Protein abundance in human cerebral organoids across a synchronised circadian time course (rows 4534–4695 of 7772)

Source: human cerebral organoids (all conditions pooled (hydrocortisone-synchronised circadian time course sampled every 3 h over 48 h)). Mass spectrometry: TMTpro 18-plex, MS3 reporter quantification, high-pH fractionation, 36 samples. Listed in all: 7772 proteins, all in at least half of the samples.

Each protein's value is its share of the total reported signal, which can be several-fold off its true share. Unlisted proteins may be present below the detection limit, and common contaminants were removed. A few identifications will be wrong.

| Rank | Gene name | Protein id | Protein | Amount (ppm) | Seen in |
| --- | --- | --- | --- | --- | --- |
| 4534 | WDR70 | Q9NW82 | WD repeat-containing protein 70 | 15 | 36/36 |
| 4535 | COMMD9 | Q9P000 | COMM domain-containing protein 9 | 15 | 36/36 |
| 4536 | REEP3 | Q6NUK4 | Receptor expression-enhancing protein 3 | 15 | 36/36 |
| 4537 | ZNF330 | Q9Y3S2 | Zinc finger protein 330 | 15 | 36/36 |
| 4538 | DENND1A | Q8TEH3 | DENN domain-containing protein 1A | 15 | 36/36 |
| 4539 | EPHA7 | Q15375 | Ephrin type-A receptor 7 | 15 | 36/36 |
| 4540 | MTNAP1 | Q9BSJ5 | Mitochondrial nucleoid-associated protein 1 | 15 | 36/36 |
| 4541 | CHN2 | P52757 | Beta-chimaerin | 15 | 36/36 |
| 4542 | TLE5 | Q08117 | TLE family member 5 | 15 | 36/36 |
| 4543 | DNAJB6 | O75190 | DnaJ homolog subfamily B member 6 | 15 | 36/36 |
| 4544 | ZNF579 | Q8NAF0 | Zinc finger protein 579 | 15 | 36/36 |
| 4545 | PHYHIP | Q92561 | Phytanoyl-CoA hydroxylase-interacting protein | 15 | 36/36 |
| 4546 | BCAS3 | Q9H6U6 | BCAS3 microtubule associated cell migration factor | 15 | 36/36 |
| 4547 | PTPN9 | P43378 | Tyrosine-protein phosphatase non-receptor type 9 | 15 | 36/36 |
| 4548 | RCOR2 | Q8IZ40 | REST corepressor 2 | 15 | 36/36 |
| 4549 | WNT3A | P56704 | Protein Wnt-3a | 15 | 36/36 |
| 4550 | CARHSP1 | Q9Y2V2 | Calcium-regulated heat-stable protein 1 | 15 | 36/36 |
| 4551 | NOC4L | Q9BVI4 | Nucleolar complex protein 4 homolog | 15 | 36/36 |
| 4552 | IFT56 | A0AVF1 | Intraflagellar transport protein 56 | 15 | 36/36 |
| 4553 | CDC42SE2 | Q9NRR3 | CDC42 small effector protein 2 | 15 | 36/36 |
| 4554 | WIPF2 | Q8TF74 | WAS/WASL-interacting protein family member 2 | 15 | 36/36 |
| 4555 | CA4 | P22748 | Carbonic anhydrase 4 | 14 | 36/36 |
| 4556 | NOSIP | Q9Y314 | Nitric oxide synthase-interacting protein | 14 | 36/36 |
| 4557 | MOB3A | Q96BX8 | MOB kinase activator 3A | 14 | 18/36 |
| 4558 | GFRA2 | O00451 | GDNF family receptor alpha-2 | 14 | 36/36 |
| 4559 | CTTNBP2 | Q8WZ74 | Cortactin-binding protein 2 | 14 | 36/36 |
| 4560 | SMARCAD1 | Q9H4L7 | SWI/SNF-related matrix-associated actin-dependent regulator of chromatin subfamily A containing DEAD/H box 1 | 14 | 36/36 |
| 4561 | MPHOSPH8 | Q99549 | M-phase phosphoprotein 8 | 14 | 36/36 |
| 4562 | RNF213 | Q63HN8 | E3 ubiquitin-protein ligase RNF213 | 14 | 36/36 |
| 4563 | RGMA | Q96B86 | Repulsive guidance molecule A | 14 | 36/36 |
| 4564 | RBM45 | Q8IUH3 | RNA-binding protein 45 | 14 | 36/36 |
| 4565 | GRM5 | P41594 | Metabotropic glutamate receptor 5 | 14 | 36/36 |
| 4566 | GATC | O43716 | Glutamyl-tRNA(Gln) amidotransferase subunit C, mitochondrial | 14 | 36/36 |
| 4567 | ACOX2 | Q99424 | Peroxisomal acyl-coenzyme A oxidase 2 | 14 | 36/36 |
| 4568 | PACSIN3 | Q9UKS6 | Protein kinase C and casein kinase substrate in neurons protein 3 | 14 | 36/36 |
| 4569 | EIF4ENIF1 | Q9NRA8 | Eukaryotic translation initiation factor 4E transporter | 14 | 36/36 |
| 4570 | TRAPPC1 | Q9Y5R8 | Trafficking protein particle complex subunit 1 | 14 | 36/36 |
| 4571 | EPHB3 | P54753 | Ephrin type-B receptor 3 | 14 | 36/36 |
| 4572 | MRPL24 | Q96A35 | Large ribosomal subunit protein uL24m | 14 | 36/36 |
| 4573 | S100A16 | Q96FQ6 | Protein S100-A16 | 14 | 36/36 |
| 4574 | DERPC | P0CG12 | Decreased expression in renal and prostate cancer protein | 14 | 36/36 |
| 4575 | POMT2 | Q9UKY4 | Protein O-mannosyl-transferase 2 | 14 | 36/36 |
| 4576 | CLPTM1L | Q96KA5 | Lipid scramblase CLPTM1L | 14 | 36/36 |
| 4577 | MTX3 | Q5HYI7 | Metaxin-3 | 14 | 36/36 |
| 4578 | ATRN | O75882 | Attractin | 14 | 36/36 |
| 4579 | DHRS13 | Q6UX07 | Dehydrogenase/reductase SDR family member 13 | 14 | 36/36 |
| 4580 | PPP1R1B | Q9UD71 | Protein phosphatase 1 regulatory subunit 1B | 14 | 36/36 |
| 4581 | SH3BGRL3 | Q9H299 | SH3 domain-binding glutamic acid-rich-like protein 3 | 14 | 36/36 |
| 4582 | MARS2 | Q96GW9 | Methionine--tRNA ligase, mitochondrial | 14 | 36/36 |
| 4583 | FGF2 | P09038 | Fibroblast growth factor 2 | 14 | 36/36 |
| 4584 | PLCL1 | Q15111 | Inactive phospholipase C-like protein 1 | 14 | 36/36 |
| 4585 | LARP6 | Q9BRS8 | La-related protein 6 | 14 | 36/36 |
| 4586 | RICTOR | Q6R327 | Rapamycin-insensitive companion of mTOR | 14 | 36/36 |
| 4587 | PAM | P19021 | Peptidyl-glycine alpha-amidating monooxygenase | 14 | 36/36 |
| 4588 | KHDRBS2 | Q5VWX1 | KH domain-containing, RNA-binding, signal transduction-associated protein 2 | 14 | 36/36 |
| 4589 | PPAN | Q9NQ55 | Suppressor of SWI4 1 homolog | 14 | 36/36 |
| 4590 | SERGEF | Q9UGK8 | Secretion-regulating guanine nucleotide exchange factor | 14 | 36/36 |
| 4591 | EPS8 | Q12929 | Epidermal growth factor receptor kinase substrate 8 | 14 | 36/36 |
| 4592 | ERCC4 | Q92889 | DNA repair endonuclease XPF | 14 | 36/36 |
| 4593 | FBXO21 | O94952 | F-box only protein 21 | 14 | 36/36 |
| 4594 | EMG1 | Q92979 | Ribosomal RNA small subunit methyltransferase NEP1 | 14 | 36/36 |
| 4595 | RDH10 | Q8IZV5 | Retinol dehydrogenase 10 | 14 | 36/36 |
| 4596 | MADD | Q8WXG6 | MAP kinase-activating death domain protein | 14 | 36/36 |
| 4597 | GTF2H3 | Q13889 | General transcription factor IIH subunit 3 | 14 | 36/36 |
| 4598 | PNISR | Q8TF01 | Arginine/serine-rich protein PNISR | 14 | 36/36 |
| 4599 | GIT2 | Q14161 | ARF GTPase-activating protein GIT2 | 14 | 36/36 |
| 4600 | ABL2 | P42684 | Tyrosine-protein kinase ABL2 | 14 | 36/36 |
| 4601 | TTC19 | Q6DKK2 | Tetratricopeptide repeat protein 19, mitochondrial | 14 | 36/36 |
| 4602 | BMS1 | Q14692 | Ribosome biogenesis protein BMS1 homolog | 14 | 36/36 |
| 4603 | MED29 | Q9NX70 | Mediator of RNA polymerase II transcription subunit 29 | 14 | 36/36 |
| 4604 | GPC3 | P51654 | Glypican-3 | 14 | 36/36 |
| 4605 | URB1 | O60287 | Nucleolar pre-ribosomal-associated protein 1 | 14 | 36/36 |
| 4606 | MTA3 | Q9BTC8 | Metastasis-associated protein MTA3 | 14 | 36/36 |
| 4607 | FAM118B | Q9BPY3 | Protein FAM118B | 14 | 36/36 |
| 4608 | FRAS1 | Q86XX4 | Extracellular matrix organizing protein FRAS1 | 14 | 36/36 |
| 4609 | PPIE | Q9UNP9 | Peptidyl-prolyl cis-trans isomerase E | 14 | 36/36 |
| 4610 | UBL5 | Q9BZL1 | Ubiquitin-like protein 5 | 14 | 36/36 |
| 4611 | ELAVL2 | Q12926 | ELAV-like protein 2 | 14 | 36/36 |
| 4612 | FBXW11 | Q9UKB1 | F-box/WD repeat-containing protein 11 | 14 | 36/36 |
| 4613 | DOHH | Q9BU89 | Deoxyhypusine hydroxylase | 14 | 36/36 |
| 4614 | DCAF8 | Q5TAQ9 | DDB1- and CUL4-associated factor 8 | 14 | 36/36 |
| 4615 | OBSL1 | O75147 | Obscurin-like protein 1 | 14 | 36/36 |
| 4616 | C1orf122 | Q6ZSJ8 | Uncharacterized protein C1orf122 | 14 | 36/36 |
| 4617 | SARDH | Q9UL12 | Sarcosine dehydrogenase, mitochondrial | 14 | 36/36 |
| 4618 | PAPSS2 | O95340 | Bifunctional 3'-phosphoadenosine 5'-phosphosulfate synthase 2 | 14 | 36/36 |
| 4619 | WNK3 | Q9BYP7 | Serine/threonine-protein kinase WNK3 | 14 | 36/36 |
| 4620 | FRMD3 | A2A2Y4 | FERM domain-containing protein 3 | 14 | 18/36 |
| 4621 | CBR4 | Q8N4T8 | 3-oxoacyl-[acyl-carrier-protein] reductase | 14 | 36/36 |
| 4622 | KALRN | O60229 | Kalirin | 14 | 36/36 |
| 4623 | DDI2 | Q5TDH0 | Protein DDI1 homolog 2 | 14 | 36/36 |
| 4624 | PALD1 | Q9ULE6 | Paladin | 14 | 36/36 |
| 4625 | RB1CC1 | Q8TDY2 | RB1-inducible coiled-coil protein 1 | 14 | 36/36 |
| 4626 | SMOC2 | Q9H3U7 | SPARC-related modular calcium-binding protein 2 | 14 | 36/36 |
| 4627 | NCAPH | Q15003 | Condensin complex subunit 2 | 14 | 36/36 |
| 4628 | CYP27A1 | Q02318 | Sterol 26-hydroxylase, mitochondrial | 14 | 36/36 |
| 4629 | TREX1 | Q9NSU2 | Three-prime repair exonuclease 1 | 14 | 36/36 |
| 4630 | COQ7 | Q99807 | NADPH-dependent 3-demethoxyubiquinone 3-hydroxylase, mitochondrial | 14 | 36/36 |
| 4631 | HAUS4 | Q9H6D7 | HAUS augmin-like complex subunit 4 | 14 | 36/36 |
| 4632 | YIPF3 | Q9GZM5 | Protein YIPF3 | 14 | 36/36 |
| 4633 | DNAJC17 | Q9NVM6 | DnaJ homolog subfamily C member 17 | 14 | 36/36 |
| 4634 | KDM6A | O15550 | Lysine-specific demethylase 6A | 14 | 36/36 |
| 4635 | STAT2 | P52630 | Signal transducer and activator of transcription 2 | 14 | 36/36 |
| 4636 | ABL1 | P00519 | Tyrosine-protein kinase ABL1 | 14 | 36/36 |
| 4637 | DVL1/DVL1P1 | O14640 | Segment polarity protein dishevelled homolog DVL-1 | 14 | 36/36 |
| 4638 | PWP1 | Q13610 | Periodic tryptophan protein 1 homolog | 14 | 36/36 |
| 4639 | SUMF2 | Q8NBJ7 | Inactive C-alpha-formylglycine-generating enzyme 2 | 13 | 36/36 |
| 4640 | TMEM161B | Q8NDZ6 | Transmembrane protein 161B | 13 | 36/36 |
| 4641 | CLYBL | Q8N0X4 | Citramalyl-CoA lyase, mitochondrial | 13 | 36/36 |
| 4642 | SLC1A5 | Q15758 | Neutral amino acid transporter B(0) | 13 | 36/36 |
| 4643 | IMP4 | Q96G21 | U3 small nucleolar ribonucleoprotein protein IMP4 | 13 | 36/36 |
| 4644 | CEP43 | O95684 | Centrosomal protein 43 | 13 | 36/36 |
| 4645 | NLGN3 | Q9NZ94 | Neuroligin-3 | 13 | 36/36 |
| 4646 | SPATA18 | Q8TC71 | Mitochondria-eating protein | 13 | 36/36 |
| 4647 | CDK2AP1/CDK2AP2 | O14519 | Cyclin-dependent kinase 2-associated protein 1 | 13 | 36/36 |
| 4648 | CELSR1 | Q9NYQ6 | Cadherin EGF LAG seven-pass G-type receptor 1 | 13 | 36/36 |
| 4649 | PTRH2 | Q9Y3E5 | Peptidyl-tRNA hydrolase 2, mitochondrial | 13 | 36/36 |
| 4650 | PMM2 | O15305 | Phosphomannomutase 2 | 13 | 36/36 |
| 4651 | MRPL58 | Q14197 | Large ribosomal subunit protein mL62 | 13 | 36/36 |
| 4652 | NDUFS4 | O43181 | NADH dehydrogenase [ubiquinone] iron-sulfur protein 4, mitochondrial | 13 | 36/36 |
| 4653 | ERG28 | Q9UKR5 | Ergosterol biosynthetic protein 28 homolog | 13 | 36/36 |
| 4654 | TRIP6 | Q15654 | Thyroid receptor-interacting protein 6 | 13 | 36/36 |
| 4655 | SLIT3 | O75094 | Slit homolog 3 protein | 13 | 36/36 |
| 4656 | PARP2 | Q9UGN5 | Poly [ADP-ribose] polymerase 2 | 13 | 36/36 |
| 4657 | PARL | Q9H300 | Presenilin-associated rhomboid-like protein, mitochondrial | 13 | 36/36 |
| 4658 | ZNF609 | O15014 | Zinc finger protein 609 | 13 | 36/36 |
| 4659 | MED1 | Q15648 | Mediator of RNA polymerase II transcription subunit 1 | 13 | 36/36 |
| 4660 | CHSY1 | Q86X52 | Chondroitin sulfate synthase 1 | 13 | 36/36 |
| 4661 | MRPS5 | P82675 | Small ribosomal subunit protein uS5m | 13 | 36/36 |
| 4662 | LIX1L | Q8IVB5 | LIX1-like protein | 13 | 36/36 |
| 4663 | GGA3 | Q9NZ52 | ADP-ribosylation factor-binding protein GGA3 | 13 | 36/36 |
| 4664 | BANP | Q8N9N5 | Protein BANP | 13 | 36/36 |
| 4665 | NDUFA4 | O00483 | Cytochrome c oxidase subunit NDUFA4 | 13 | 36/36 |
| 4666 | TRMT2A | Q8IZ69 | tRNA (uracil-5-)-methyltransferase homolog A | 13 | 36/36 |
| 4667 | DCAF16 | Q9NXF7 | DDB1- and CUL4-associated factor 16 | 13 | 36/36 |
| 4668 | KLHL9 | Q9P2J3 | Kelch-like protein 9 | 13 | 36/36 |
| 4669 | MRPS34 | P82930 | Small ribosomal subunit protein mS34 | 13 | 36/36 |
| 4670 | ATG5 | Q9H1Y0 | Autophagy protein 5 | 13 | 36/36 |
| 4671 | SEPSECS | Q9HD40 | O-phosphoseryl-tRNA(Sec) selenium transferase | 13 | 36/36 |
| 4672 | CAB39L | Q9H9S4 | Calcium-binding protein 39-like | 13 | 36/36 |
| 4673 | SZRD1 | Q7Z422 | SUZ RNA-binding domain-containing | 13 | 36/36 |
| 4674 | FAM32A | Q9Y421 | Protein FAM32A | 13 | 36/36 |
| 4675 | SELENOS | Q9BQE4 | Selenoprotein S | 13 | 36/36 |
| 4676 | RAB12 | Q6IQ22 | Ras-related protein Rab-12 | 13 | 36/36 |
| 4677 | TCTN2 | Q96GX1 | Tectonic-2 | 13 | 36/36 |
| 4678 | ATP5MJ | P56378 | ATP synthase F(0) complex subunit j, mitochondrial | 13 | 36/36 |
| 4679 | STIM1 | Q13586 | Stromal interaction molecule 1 | 13 | 36/36 |
| 4680 | CILP2 | Q8IUL8 | Cartilage intermediate layer protein 2 | 13 | 36/36 |
| 4681 | CRELD2 | Q6UXH1 | Protein disulfide isomerase CRELD2 | 13 | 36/36 |
| 4682 | HTR2C | P28335 | 5-hydroxytryptamine receptor 2C | 13 | 36/36 |
| 4683 | MRPS26 | Q9BYN8 | Small ribosomal subunit protein mS26 | 13 | 36/36 |
| 4684 | BCL11B | Q9C0K0 | B-cell lymphoma/leukemia 11B | 13 | 36/36 |
| 4685 | USP30 | Q70CQ3 | Ubiquitin carboxyl-terminal hydrolase 30 | 13 | 36/36 |
| 4686 | MKLN1 | Q9UL63 | Muskelin | 13 | 36/36 |
| 4687 | CCDC9 | Q9Y3X0 | Coiled-coil domain-containing protein 9 | 13 | 36/36 |
| 4688 | ITGA3 | P26006 | Integrin alpha-3 | 13 | 36/36 |
| 4689 | B3GALT6 | Q96L58 | Beta-1,3-galactosyltransferase 6 | 13 | 36/36 |
| 4690 | SNX29 | Q8TEQ0 | Sorting nexin-29 | 13 | 36/36 |
| 4691 | WWOX | Q9NZC7 | WW domain-containing oxidoreductase | 13 | 36/36 |
| 4692 | GPALPP1 | Q8IXQ4 | GPALPP motifs-containing protein 1 | 13 | 36/36 |
| 4693 | COA7 | Q96BR5 | Cytochrome c oxidase assembly factor 7 | 13 | 36/36 |
| 4694 | SLC30A9 | Q6PML9 | Proton-coupled zinc antiporter SLC30A9, mitochondrial | 13 | 36/36 |
| 4695 | AP1S1 | P61966 | AP-1 complex subunit sigma-1A | 13 | 36/36 |